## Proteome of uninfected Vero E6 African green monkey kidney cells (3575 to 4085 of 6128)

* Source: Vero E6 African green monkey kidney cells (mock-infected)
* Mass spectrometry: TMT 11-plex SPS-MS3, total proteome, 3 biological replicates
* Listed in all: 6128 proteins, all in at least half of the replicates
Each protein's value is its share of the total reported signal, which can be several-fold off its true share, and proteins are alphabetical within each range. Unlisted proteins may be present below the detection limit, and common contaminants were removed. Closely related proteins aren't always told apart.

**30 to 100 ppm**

| Symbol | Protein |
| --- | --- |
| A0A0D9QY57 | Fip1 domain-containing protein |
| A0A0D9R3J0 | SWI/SNF related, matrix associated, actin dependent regulator of chromatin, subfamily a, member 4 |
| A0A0D9R478 | NADH dehydrogenase [ubiquinone] 1 beta subcomplex subunit 4 |
| A0A0D9R4H5 | Collagen alpha-1(VI) chain |
| A0A0D9R6K0 | Pribosyltran_N domain-containing protein |
| A0A0D9R8V2 | Chitobiosyldiphosphodolichol beta-mannosyltransferase |
| A0A0D9RBP4 | Calcyphosin |
| A0A0D9RN27 | Aldo_ket_red domain-containing protein |
| A0A0D9RQC9 | Protein kinase domain-containing protein |
| A0A0D9RQD4 | Protein kinase domain-containing protein |
| A0A0D9RQM4 | UBIQUITIN_CONJUGAT_2 domain-containing protein |
| A0A0D9RSJ9 | Eukaryotic translation initiation factor 4E binding protein 1 |
| A0A0D9RT49 | G-patch domain containing 2 |
| A0A0D9RX77 | Phosducin domain-containing protein |
| A0A0D9RYW0 | GPALPP motifs-containing protein 1 |
| A0A0D9S3J0 | Tim44 domain-containing protein |
| A0A0D9S558 | Protein misato homolog 1 |
| A0A0D9S5I6 | NADH dehydrogenase [ubiquinone] 1 alpha subcomplex subunit 3 |
| A0A0D9S5Z0 | Protein phosphatase 6 regulatory subunit 1 |
| A0A0D9S744 | Nuclear factor I A |
| A0A0D9S7Y2 | TYR_PHOSPHATASE_2 domain-containing protein |
| A0A0D9SA02 | Large ribosomal subunit protein bL32m |
| A0A0D9SAC9 | Small ribosomal subunit protein eS28 |
| A0A0D9SAH8 | Ragulator complex protein LAMTOR3 |
| A0A0D9SB97 | 60S ribosomal protein L36 |
| A0A0D9SBA0 | Large ribosomal subunit protein bL33m |
| A0A0D9SBZ2 | Mitochondrial import inner membrane translocase subunit TIM17 |
| A0A0D9SC14 | V-SNARE coiled-coil homology domain-containing protein |
| A0A0D9SC47 | Calponin |
| A0A0D9SCA7 | M-phase phosphoprotein 6 |
| A0A0D9SD95 | Aldo_ket_red domain-containing protein |
| A0A0D9SDI7 | Uncharacterized protein |
| A0A0D9SDJ2 | Gem nuclear organelle associated protein 8 |
| A0A0D9SDV2 | Large ribosomal subunit protein uL30 |
| AAR2 | AAR2 splicing factor |
| ACOT8 | Acyl-CoA thioesterase 8 |
| ACSS3 | Acyl-CoA synthetase short chain family member 3 |
| ADD3 | Adducin 3 |
| ADGRE5 | Adhesion G protein-coupled receptor E5 |
| AGPAT1 | 1-acyl-sn-glycerol-3-phosphate acyltransferase |
| ALDOC | Fructose-bisphosphate aldolase |
| AMACR | Alpha-methylacyl-CoA racemase |
| ANAPC4 | Anaphase-promoting complex subunit 4 |
| ANKRD52 | Ankyrin repeat domain 52 |
| AP3B2 | AP-3 complex subunit beta |
| APBB2 | Amyloid beta precursor protein binding family B member 2 |
| ARHGAP5 | Rho GTPase activating protein 5 |
| ARHGEF2 | Rho/Rac guanine nucleotide exchange factor 2 |
| ARHGEF7 | Rho guanine nucleotide exchange factor 7 |
| ARL6 | ADP ribosylation factor like GTPase 6 |
| ARL6IP4 | ADP ribosylation factor like GTPase 6 interacting protein 4 |
| ARMCX2 | Armadillo repeat containing X-linked 2 |
| ATM | Serine-protein kinase ATM |
| ATP6AP2 | ATPase H+ transporting accessory protein 2 |
| ATXN10 | Ataxin 10 |
| ATXN7L3B | Ataxin 7 like 3B |
| AVL9 | AVL9 cell migration associated |
| B2M | Beta-2-microglobulin |
| BABAM1 | BRISC and BRCA1 A complex member 1 |
| BAD | BCL2 associated agonist of cell death |
| BBX | BBX high mobility group box domain containing |
| BCKDK | Protein-serine/threonine kinase |
| BDH1 | 3-hydroxybutyrate dehydrogenase 1 |
| BOLA3 | BolA family member 3 |
| BOP1 | Ribosome biogenesis protein BOP1 |
| BRAF | B-Raf proto-oncogene, serine/threonine kinase |
| BSDC1 | BSD domain containing 1 |
| BTAF1 | B-TFIID TATA-box binding protein associated factor 1 |
| BYSL | Bystin like |
| C11orf68 | Chromosome 11 open reading frame 68 |
| C16orf91 | Chromosome 16 open reading frame 91 |
| C18orf32 | Chromosome 18 open reading frame 32 |
| C1GALT1C1 | C1GALT1 specific chaperone 1 |
| C1orf174 | Chromosome 1 open reading frame 174 |
| C20orf27 | Chromosome 20 open reading frame 27 |
| C7orf50 | Chromosome 7 open reading frame 50 |
| CASKIN2 | CASK interacting protein 2 |
| CASP2 | Caspase 2 |
| CASP9 | Caspase 9 |
| CBR3 | Carbonyl reductase 3 |
| CCDC51 | Coiled-coil domain containing 51 |
| CCDC59 | Coiled-coil domain containing 59 |
| CCN1 | Cellular communication network factor 1 |
| CCNB1 | Cyclin B1 |
| CD46 | Membrane cofactor protein |
| CDC123 | Cell division cycle protein 123 homolog |
| CDC42BPA | Non-specific serine/threonine protein kinase |
| CDC42EP4 | CDC42 effector protein 4 |
| CDHR2 | Cadherin related family member 2 |
| CDK7 | Cyclin dependent kinase 7 |
| CDK9 | Cyclin dependent kinase 9 |
| CDKN2AIP | CDKN2A interacting protein |
| CEBPB | CCAAT/enhancer-binding protein |
| CEMIP | Cell migration inducing hyaluronidase 1 |
| CENPF | Centromere protein F |
| CENPV | Centromere protein V |
| CEP41 | Centrosomal protein 41 |
| CEP76 | Centrosomal protein 76 |
| CEP85 | Centrosomal protein 85 |
| CGGBP1 | CGG triplet repeat binding protein 1 |
| CHD1L | Chromodomain helicase DNA binding protein 1 like |
| CHMP4C | Charged multivesicular body protein 4C |
| CHTF18 | Chromosome transmission fidelity factor 18 |
| CISD3 | CDGSH iron sulfur domain 3 |
| CLIP2 | CAP-Gly domain containing linker protein 2 |
| CLK4 | CDC like kinase 4 |
| CNOT3 | CCR4-NOT transcription complex subunit 3 |
| COBLL1 | Cordon-bleu WH2 repeat protein like 1 |
| COL4A1 | Collagen type IV alpha 1 chain |
| COMMD4 | COMM domain containing 4 |
| COMMD7 | COMM domain containing 7 |
| COQ6 | Ubiquinone biosynthesis monooxygenase COQ6, mitochondrial |
| CPNE8 | Copine 8 |
| CPSF7 | Cleavage and polyadenylation specific factor 7 |
| CROT | Carnitine O-octanoyltransferase |
| CTNNBL1 | DUF1716 domain-containing protein |
| CUL9 | Cullin 9 |
| CWC22 | CWC22 spliceosome associated protein homolog |
| CYB5B | Cytochrome b5 type B |
| CYB5R3 | NADH-cytochrome b5 reductase |
| CYFIP1 | Cytoplasmic FMR1-interacting protein |
| CZIB | CXXC motif containing zinc binding protein |
| DAD1 | Dolichyl-diphosphooligosaccharide--protein glycosyltransferase subunit DAD1 |
| DBR1 | Debranching RNA lariats 1 |
| DCK | Deoxycytidine kinase |
| DCLK3 | Doublecortin like kinase 3 |
| DDX54 | ATP-dependent RNA helicase DDX54 |
| DHX32 | DEAH-box helicase 32 (putative) |
| DHX38 | DEAH-box helicase 38 |
| DIP2B | Disco interacting protein 2 homolog B |
| DNAJB2 | DnaJ heat shock protein family (Hsp40) member B2 |
| DNAJC2 | DnaJ heat shock protein family (Hsp40) member C2 |
| DNAJC6 | DnaJ heat shock protein family (Hsp40) member C6 |
| DNTTIP1 | Deoxynucleotidyltransferase terminal interacting protein 1 |
| DPF2 | Double PHD fingers 2 |
| DPH2 | 2-(3-amino-3-carboxypropyl)histidine synthase subunit 2 |
| DPH5 | Diphthamide biosynthesis 5 |
| DTD2 | D-aminoacyl-tRNA deacylase 2 |
| DUT | Deoxyuridine triphosphatase |
| ECI2 | Enoyl-CoA delta isomerase 2 |
| EEF1AKMT2 | EEF1A lysine methyltransferase 2 |
| EEF1E1 | GST C-terminal domain-containing protein |
| EEF2K | Eukaryotic elongation factor 2 kinase |
| EHBP1 | EH domain binding protein 1 |
| EIF4E2 | Eukaryotic translation initiation factor 4E family member 2 |
| ELOF1 | Transcription elongation factor 1 homolog |
| EPB41 | Erythrocyte membrane protein band 4.1 |
| EPHX2 | Epoxide hydrolase 2 |
| EPM2AIP1 | EPM2A interacting protein 1 |
| EPN1 | Epsin 1 |
| EPN3 | Epsin 3 |
| ERBB2 | Receptor protein-tyrosine kinase |
| ERCC3 | ERCC excision repair 3, TFIIH core complex helicase subunit |
| ETHE1 | ETHE1 persulfide dioxygenase |
| EXOC8 | Exocyst complex component 8 |
| F11R | F11 receptor |
| FAM120B | Family with sequence similarity 120B |
| FAM160B1 | Family with sequence similarity 160 member B1 |
| FAM234A | Family with sequence similarity 234 member A |
| FAR1 | Fatty acyl-CoA reductase |
| FBXL18 | F-box and leucine rich repeat protein 18 |
| FCHO2 | FCH domain only 2 |
| FDFT1 | Farnesyl-diphosphate farnesyltransferase 1 |
| FERMT2 | Fermitin family member 2 |
| FNDC3A | Fibronectin type III domain containing 3A |
| FOXK2 | Forkhead box K2 |
| FYCO1 | FYVE and coiled-coil domain containing 1 |
| FZD2 | Frizzled class receptor 2 |
| GAB1 | GRB2 associated binding protein 1 |
| GALNS | Galactosamine (N-acetyl)-6-sulfatase |
| GAN | Gigaxonin |
| GATAD2A | GATA-type domain-containing protein |
| GEMIN4 | Gem nuclear organelle associated protein 4 |
| GEMIN6 | Gem nuclear organelle associated protein 6 |
| GIGYF2 | GRB10 interacting GYF protein 2 |
| GINS3 | GINS complex subunit 3 |
| GIT1 | GIT ArfGAP 1 |
| GLA | Alpha-galactosidase |
| GLMN | Glomulin, FKBP associated protein |
| GNB2 | G protein subunit beta 2 |
| GNB4 | G protein subunit beta 4 |
| GOLGA1 | Golgin A1 |
| GOLPH3L | Golgi phosphoprotein 3 like |
| GPATCH11 | G-patch domain containing 11 |
| GPS1 | G protein pathway suppressor 1 |
| GRB7 | Growth factor receptor bound protein 7 |
| GREM1 | Gremlin |
| GSK3B | Glycogen synthase kinase 3 beta |
| GSTCD | Glutathione S-transferase C-terminal domain containing |
| GTF2H3 | General transcription factor IIH subunit 3 |
| GTF2H4 | General transcription factor IIH subunit 4 |
| GTF3C4 | General transcription factor IIIC subunit 4 |
| GYG1 | Glycogenin 1 |
| HAGH | Hydroxyacylglutathione hydrolase |
| HAUS1 | HAUS augmin like complex subunit 1 |
| HAUS2 | HAUS augmin like complex subunit 2 |
| HAUS5 | HAUS augmin like complex subunit 5 |
| HAUS8 | HAUS augmin like complex subunit 8 |
| HAX1 | HCLS1-associated protein X-1 |
| HDGFL3 | HDGF like 3 |
| HDHD2 | Haloacid dehalogenase like hydrolase domain containing 2 |
| HEBP1 | Heme binding protein 1 |
| HECTD3 | HECT domain E3 ubiquitin protein ligase 3 |
| HEXB | Beta-hexosaminidase |
| HEXIM1 | HEXIM P-TEFb complex subunit 1 |
| HINFP | Histone H4 transcription factor |
| HJURP | Holliday junction recognition protein |
| HOMER3 | WH1 domain-containing protein |
| HS1BP3 | HCLS1 binding protein 3 |
| HSD17B12 | Hydroxysteroid 17-beta dehydrogenase 12 |
| HSD17B8 | Hydroxysteroid 17-beta dehydrogenase 8 |
| HSPA12A | Heat shock protein family A (Hsp70) member 12A |
| HSPA13 | Heat shock protein family A (Hsp70) member 13 |
| IBTK | Inhibitor of Bruton tyrosine kinase |
| IER3IP1 | Immediate early response 3 interacting protein 1 |
| IFT122 | Intraflagellar transport 122 |
| IFT140 | Intraflagellar transport 140 |
| IGFBP6 | Insulin like growth factor binding protein 6 |
| IKBKG | Inhibitor of nuclear factor kappa B kinase regulatory subunit gamma |
| IL1RAP | Interleukin 1 receptor accessory protein |
| IMP3 | IMP U3 small nucleolar ribonucleoprotein 3 |
| INCENP | Inner centromere protein |
| INTS10 | Integrator complex subunit 10 |
| INTS11 | Integrator complex subunit 11 |
| INTS9 | Integrator complex subunit 9 |
| ISCA1 | Iron-sulfur cluster assembly 1 |
| ISG15 | ISG15 ubiquitin like modifier |
| ISOC1 | Isochorismatase domain containing 1 |
| ITPR3 | Inositol 1,4,5-trisphosphate receptor type 3 |
| KAT8 | Histone acetyltransferase |
| KATNA1 | Katanin p60 ATPase-containing subunit A1 |
| KDELR1 | ER lumen protein-retaining receptor |
| KDM5A | Lysine demethylase 5A |
| KIAA1191 | Putative monooxygenase p33MONOX |
| KIF3B | Kinesin-like protein |
| KIN | Kin17 DNA and RNA binding protein |
| KLHL26 | Kelch like family member 26 |
| KMT2A | Histone-lysine N-methyltransferase |
| LAMTOR1 | Late endosomal/lysosomal adaptor, MAPK and MTOR activator 1 |
| LENG8 | Leukocyte receptor cluster member 8 |
| LIMD1 | LIM domains containing 1 |
| LMF2 | Lipase maturation factor |
| LNPEP | Leucyl and cystinyl aminopeptidase |
| LRP8 | LDL receptor related protein 8 |
| LUM | Lumican |
| LZIC | Leucine zipper and CTNNBIP1 domain containing |
| MAEA | Macrophage erythroblast attacher |
| MAPK7 | Mitogen-activated protein kinase |
| MAPKAP1 | MAPK associated protein 1 |
| MBD4 | Methyl-CpG-binding domain protein 4 |
| MCRIP1 | MAPK regulated corepressor interacting protein 1 |
| MDP1 | Magnesium dependent phosphatase 1 |
| ME1 | Malic enzyme |
| MEAF6 | MYST/Esa1 associated factor 6 |
| MED10 | Mediator of RNA polymerase II transcription subunit 10 |
| MED15 | Mediator of RNA polymerase II transcription subunit 15 |
| MED17 | Mediator of RNA polymerase II transcription subunit 17 |
| MED23 | Mediator complex subunit 23 |
| MET | MET proto-oncogene, receptor tyrosine kinase |
| METTL26 | Methyltransferase like 26 |
| MFF | Mitochondrial fission factor |
| MGAT1 | Mannosyl (alpha-1,3-)-glycoprotein beta-1,2-N-acetylglucosaminyltransferase |
| MGMT | O-6-methylguanine-DNA methyltransferase |
| MICU2 | Mitochondrial calcium uptake 2 |
| MKRN2 | Makorin ring finger protein 2 |
| MLF1 | Myeloid leukemia factor 1 |
| MLH1 | MutL homolog 1 |
| MMAB | Corrinoid adenosyltransferase |
| MOB4 | MOB family member 4, phocein |
| MORC3 | MORC family CW-type zinc finger 3 |
| MOSPD2 | Motile sperm domain containing 2 |
| MRPL17 | Mitochondrial ribosomal protein L17 |
| MRPL18 | Mitochondrial ribosomal protein L18 |
| MRPL22 | Mitochondrial ribosomal protein L22 |
| MRPL43 | Mitochondrial ribosomal protein L43 |
| MRPL44 | Mitochondrial ribosomal protein L44 |
| MRPL48 | Mitochondrial ribosomal protein L48 |
| MRPS25 | Mitochondrial ribosomal protein S25 |
| MRTFA | Myocardin related transcription factor A |
| MSH3 | DNA mismatch repair protein |
| MSL1 | MSL complex subunit 1 |
| MTFR2 | Mitochondrial fission regulator 2 |
| MTMR10 | Myotubularin related protein 10 |
| MTO1 | Mitochondrial tRNA translation optimization 1 |
| MTRF1L | Mitochondrial translational release factor 1 like |
| MTUS2 | Microtubule associated scaffold protein 2 |
| MVK | Mevalonate kinase |
| N6AMT1 | N-6 adenine-specific DNA methyltransferase 1 |
| NAA38 | N(alpha)-acetyltransferase 38, NatC auxiliary subunit |
| NCBP1 | Nuclear cap binding protein subunit 1 |
| NDUFB1 | NADH dehydrogenase [ubiquinone] 1 beta subcomplex subunit 1 |
| NEIL2 | Nei like DNA glycosylase 2 |
| NEPRO | Nucleolus and neural progenitor protein |
| NFXL1 | Nuclear transcription factor, X-box binding like 1 |
| NGLY1 | N-glycanase 1 |
| NGRN | Neugrin, neurite outgrowth associated |
| NLN | Neurolysin |
| NME3 | Nucleoside diphosphate kinase |
| NMT2 | Glycylpeptide N-tetradecanoyltransferase |
| NOA1 | Nitric oxide associated 1 |
| NOP10 | NOP10 ribonucleoprotein |
| NOP9 | NOP9 nucleolar protein |
| NPM3 | Nucleophosmin/nucleoplasmin 3 |
| NR2F1 | Nuclear receptor subfamily 2 group F member 1 |
| NSRP1 | Nuclear speckle splicing regulatory protein 1 |
| NT5DC2 | 5'-nucleotidase domain containing 2 |
| NUBP1 | Nucleotide binding protein 1 |
| NUCB1 | Nucleobindin 1 |
| NUDT16 | Nudix hydrolase 16 |
| NUDT3 | Nudix hydrolase 3 |
| OR1M1 | Olfactory receptor |
| OSBPL8 | Oxysterol-binding protein |
| OSBPL9 | Oxysterol-binding protein |
| OSMR | Oncostatin M receptor |
| OXNAD1 | Oxidoreductase NAD binding domain containing 1 |
| OXSR1 | Oxidative stress responsive kinase 1 |
| PACS1 | Phosphofurin acidic cluster sorting protein 1 |
| PACSIN1 | Protein kinase C and casein kinase substrate in neurons 1 |
| PAF1 | PAF1 homolog, Paf1/RNA polymerase II complex component |
| PAIP1 | Poly(A) binding protein interacting protein 1 |
| PAIP2B | Poly(A) binding protein interacting protein 2B |
| PALM | Paralemmin |
| PAPSS1 | 3'-phosphoadenosine 5'-phosphosulfate synthase 1 |
| PARG | Poly(ADP-ribose) glycohydrolase |
| PAX8 | Paired box 8 |
| PBDC1 | Polysaccharide biosynthesis domain containing 1 |
| PBXIP1 | PBX homeobox interacting protein 1 |
| PDCD5 | Programmed cell death 5 |
| PDZD11 | PDZ domain-containing protein |
| PECR | Peroxisomal trans-2-enoyl-CoA reductase |
| PEX6 | Peroxisomal biogenesis factor 6 |
| PHF20 | PHD finger protein 20 |
| PI4KA | Phosphatidylinositol 4-kinase alpha |
| PIK3R4 | Phosphoinositide-3-kinase regulatory subunit 4 |
| PKD2 | Polycystin 2, transient receptor potential cation channel |
| PLD3 | Phospholipase D family member 3 |
| PLPP1 | Phospholipid phosphatase 1 |
| PML | Promyelocytic leukemia |
| PMS2 | PMS1 homolog 2, mismatch repair system component |
| POLR2J | RNA polymerase II subunit J |
| POLR3B | DNA-directed RNA polymerase subunit beta |
| PPFIBP1 | PPFIA binding protein 1 |
| PPIP5K2 | Inositol hexakisphosphate and diphosphoinositol-pentakisphosphate kinase |
| PPM1A | Protein phosphatase, Mg2+/Mn2+ dependent 1A |
| PPP2R5A | Serine/threonine-protein phosphatase 2A 56 kDa regulatory subunit |
| PPP4R1 | Protein phosphatase 4 regulatory subunit 1 |
| PRICKLE2 | Prickle planar cell polarity protein 2 |
| PRKAR1A | Protein kinase cAMP-dependent type I regulatory subunit alpha |
| PRKCD | Protein kinase C delta type |
| PRKCI | Protein kinase C |
| PRRC2B | Proline rich coiled-coil 2B |
| PRTFDC1 | Hypoxanthine phosphoribosyltransferase |
| PRUNE1 | Prune exopolyphosphatase 1 |
| PSAT1 | Phosphoserine aminotransferase |
| PSMB10 | Proteasome subunit beta |
| PSMB9 | Proteasome subunit beta |
| PTPN13 | Protein tyrosine phosphatase non-receptor type 13 |
| PTPN2 | Protein tyrosine phosphatase non-receptor type 2 |
| PTPN3 | Tyrosine-protein phosphatase non-receptor type |
| PUS3 | Pseudouridine synthase 3 |
| PXDN | Peroxidasin |
| RAB11FIP1 | RAB11 family interacting protein 1 |
| RAB11FIP2 | RAB11 family interacting protein 2 |
| RAB29 | RAB29, member RAS oncogene family |
| RACGAP1 | Rac GTPase activating protein 1 |
| RAP2B | RAP2B, member of RAS oncogene family |
| RASSF8 | Ras association domain family member 8 |
| RBBP6 | RB binding protein 6, ubiquitin ligase |
| RBFA | Ribosome binding factor A |
| RBM15 | RNA binding motif protein 15 |
| RBM6 | RNA binding motif protein 6 |
| RBMX2 | RNA binding motif protein X-linked 2 |
| RCC1L | RCC1 like |
| RECQL4 | RecQ like helicase 4 |
| RETREG3 | Reticulophagy regulator family member 3 |
| RFTN1 | Raftlin, lipid raft linker 1 |
| RNF146 | Ring finger protein 146 |
| RPP30 | Ribonuclease P/MRP subunit p30 |
| RPTOR | Regulatory associated protein of MTOR complex 1 |
| RRP36 | Ribosomal RNA processing 36 |
| SAP130 | Sin3A associated protein 130 |
| SCAMP4 | Secretory carrier-associated membrane protein |
| SDE2 | SDE2 telomere maintenance homolog |
| SDHAF4 | Succinate dehydrogenase complex assembly factor 4 |
| SEC23B | Protein transport protein SEC23 |
| SEL1L | SEL1L adaptor subunit of ERAD E3 ubiquitin ligase |
| SETD7 | Histone-lysine N-methyltransferase SETD7 |
| SF1 | Splicing factor 1 |
| SF3A3 | Splicing factor 3a subunit 3 |
| SFSWAP | Splicing factor SWAP |
| SFXN2 | Sidoreflexin |
| SHC1 | SHC adaptor protein 1 |
| SIAE | Sialic acid acetylesterase |
| SIK2 | Salt inducible kinase 2 |
| SIPA1 | Signal-induced proliferation-associated 1 |
| SIRT1 | Sirtuin 1 |
| SKA1 | Spindle and kinetochore associated complex subunit 1 |
| SLC12A7 | Solute carrier family 12 member 7 |
| SLC20A2 | Phosphate transporter |
| SLC25A11 | Solute carrier family 25 member 11 |
| SLC25A22 | Solute carrier family 25 member 22 |
| SLC37A4 | Solute carrier family 37 member 4 |
| SLC39A14 | Solute carrier family 39 member 14 |
| SLC44A2 | Solute carrier family 44 member 2 |
| SLFN13 | Schlafen family member 13 |
| SMARCB1 | SWI/SNF-related matrix-associated actin-dependent regulator of chromatin subfamily B member 1 |
| SMARCD1 | SWI/SNF related, matrix associated, actin dependent regulator of chromatin, subfamily d, member 1 |
| SMTN | Smoothelin |
| SNAP23 | Synaptosome associated protein 23 |
| SNTB1 | Syntrophin beta 1 |
| SNX18 | Sorting nexin |
| SNX7 | Sorting nexin 7 |
| SOS1 | SOS Ras/Rac guanine nucleotide exchange factor 1 |
| SP1 | Sp1 transcription factor |
| SP100 | SP100 nuclear antigen |
| SPAG1 | Sperm associated antigen 1 |
| SPEN | Spen family transcriptional repressor |
| SPINDOC | Spindlin interactor and repressor of chromatin binding |
| SRPK2 | SRSF protein kinase 2 |
| SRSF4 | Serine and arginine rich splicing factor 4 |
| ST5 | Suppression of tumorigenicity 5 |
| STAMBP | STAM binding protein |
| STARD4 | StAR related lipid transfer domain containing 4 |
| STRADA | STE20 related adaptor alpha |
| STX12 | Syntaxin 12 |
| STX17 | Syntaxin 17 |
| STX7 | Syntaxin 7 |
| STXBP6 | Syntaxin binding protein 6 |
| SUN1 | Sad1 and UNC84 domain containing 1 |
| SUPV3L1 | Suv3 like RNA helicase |
| SURF1 | SURF1-like protein |
| SZRD1 | SUZ domain-containing protein |
| TACC2 | Transforming acidic coiled-coil containing protein 2 |
| TAF10 | Transcription initiation factor TFIID subunit 10 |
| TAF4 | TATA-box binding protein associated factor 4 |
| TAF6 | TATA-box binding protein associated factor 6 |
| TANC1 | Tetratricopeptide repeat, ankyrin repeat and coiled-coil containing 1 |
| TBC1D1 | TBC1 domain family member 1 |
| TBC1D2 | TBC1 domain family member 2 |
| TBC1D22B | TBC1 domain family member 22B |
| TBPL2 | TATA-box binding protein like 2 |
| TCP11L1 | T-complex 11 like 1 |
| TDP1 | Tyrosyl-DNA phosphodiesterase 1 |
| TELO2 | Telomere maintenance 2 |
| TENM3 | Teneurin transmembrane protein 3 |
| TENT4B | Terminal nucleotidyltransferase 4B |
| TERF2 | Telomeric repeat-binding factor |
| TEX264 | Testis expressed 264, ER-phagy receptor |
| TFB2M | rRNA adenine N(6)-methyltransferase |
| TFE3 | Transcription factor binding to IGHM enhancer 3 |
| THAP12 | THAP domain containing 12 |
| TIMMDC1 | Translocase of inner mitochondrial membrane domain containing 1 |
| TIPRL | TOR signaling pathway regulator |
| TK1 | Thymidine kinase |
| TLK2 | Tousled like kinase 2 |
| TMA16 | Translation machinery associated 16 homolog |
| TMED8 | Transmembrane p24 trafficking protein family member 8 |
| TMEM126A | Transmembrane protein 126A |
| TMEM201 | Transmembrane protein 201 |
| TMEM30A | Cell cycle control protein |
| TNRC6A | Trinucleotide repeat containing adaptor 6A |
| TOE1 | Target of EGR1, exonuclease |
| TOMM6 | Translocase of outer mitochondrial membrane 6 |
| TONSL | Tonsoku like, DNA repair protein |
| TRAFD1 | TRAF-type zinc finger domain containing 1 |
| TRAPPC12 | Trafficking protein particle complex 12 |
| TRAPPC4 | Trafficking protein particle complex subunit |
| TRAPPC5 | Trafficking protein particle complex subunit 5 |
| TRAPPC6B | Trafficking protein particle complex 6B |
| TRIM27 | Tripartite motif containing 27 |
| TRIM33 | Tripartite motif containing 33 |
| TRIM44 | Tripartite motif containing 44 |
| TRIP6 | Thyroid hormone receptor interactor 6 |
| TRMT12 | tRNA methyltransferase 12 homolog |
| TRMT61A | tRNA (adenine(58)-N(1))-methyltransferase catalytic subunit TRMT61A |
| TSEN15 | tRNA splicing endonuclease subunit 15 |
| TSPYL5 | TSPY like 5 |
| TTC28 | Tetratricopeptide repeat domain 28 |
| TTN | Titin |
| TWISTNB | TWIST neighbor |
| UBAP1 | Ubiquitin associated protein 1 |
| UBE2R2 | Ubiquitin conjugating enzyme E2 R2 |
| UBE2S | Ubiquitin conjugating enzyme E2 S |
| UBXN4 | UBX domain protein 4 |
| UEVLD | UEV and lactate/malate dehyrogenase domains |
| UFSP2 | UFM1 specific peptidase 2 |
| UNC93B1 | Unc-93 homolog B1, TLR signaling regulator |
| USP16 | Ubiquitin carboxyl-terminal hydrolase 16 |
| VCPIP1 | Valosin containing protein interacting protein 1 |
| VIPAS39 | VPS33B interacting protein, apical-basolateral polarity regulator, spe-39 homolog |
| VPS13A | Vacuolar protein sorting 13 homolog A |
| VPS18 | VPS18 core subunit of CORVET and HOPS complexes |
| VPS26B | VPS26, retromer complex component B |
| VPS33A | Vacuolar protein sorting-associated protein 33A |
| VPS37A | VPS37A subunit of ESCRT-I |
| WDFY1 | WD repeat and FYVE domain containing 1 |
| WDR7 | WD repeat domain 7 |
| WDR76 | WD repeat-containing protein 76 |
| XYLB | Xylulokinase |
| ZC2HC1A | Zinc finger C2HC-type containing 1A |
| ZC3H8 | Zinc finger CCCH-type containing 8 |
| ZFAND5 | Zinc finger AN1-type containing 5 |
| ZFC3H1 | Zinc finger C3H1-type containing |
| ZFPL1 | Zinc finger protein like 1 |
| ZMYM1 | Zinc finger MYM-type containing 1 |
| ZNF281 | Zinc finger protein 281 |
| ZNF330 | Zinc finger protein 330 |
| ZNRD2 | Zinc ribbon domain containing 2 |
| ZSCAN18 | Zinc finger and SCAN domain containing 18 |
| ZZEF1 | Zinc finger ZZ-type and EF-hand domain containing 1 |
| ZZZ3 | ZZ-type zinc finger-containing protein 3 |